**nanE Putative N-acetylmannosamine-6-phosphate 2-epimerase in Staphylococcus aureus [Q2FJU6]**

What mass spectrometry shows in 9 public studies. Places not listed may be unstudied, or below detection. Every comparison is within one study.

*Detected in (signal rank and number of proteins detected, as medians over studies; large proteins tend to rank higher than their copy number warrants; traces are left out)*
* cultured cells  no. 790 of 1600 (8 studies, middle half 700 to 890)

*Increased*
* Staphylococcus aureus NCTC 8325 cultures in stationary growth phase; 3.13 µM I16 vs DMSO, stationary phase: 1.5× (n=3)
* cells of Staphylococcus aureus USA300 LAC grown in TSB; 6 h vs 3 h of growth: 2.8× (n=4)
* cells of Staphylococcus aureus USA300 LAC grown in TSB; 16 h vs 3 h of growth: 2.5× (n=4)
* Staphylococcus aureus JE2 (MRSA) cultures grown on agar; growth in milk vs growth on BHI: 1.8× (n=5)
* Staphylococcus aureus JE2 (MRSA) cultures grown on agar; growth in milk vs growth on bovine serum: 2.5× (n=5)

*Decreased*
* Staphylococcus aureus USA300 LAC wild-type cells grown in TSB; 500 µM 2,2-dipyridyl (6 h) vs untreated: 1.7× (n=3)
* Staphylococcus aureus USA300 Lac (JE2) cells; 6 µM L15 (5 h) vs DMSO: 2.6× (n=4)